Drosophila melanogaster Protein tyrosine phosphatase Meg2, isoform G (l(1)G0232)

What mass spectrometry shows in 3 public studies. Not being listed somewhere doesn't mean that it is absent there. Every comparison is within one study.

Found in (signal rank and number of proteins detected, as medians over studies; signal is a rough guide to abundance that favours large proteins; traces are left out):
- testis  rank 2700 of 5700 (1 study)
- head  rank 3100 of 5300 (1 study)

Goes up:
- 0 h RPF vs -4 h RPF — midguts of w1118 Drosophila melanogaster animals — 1.7× (n=4)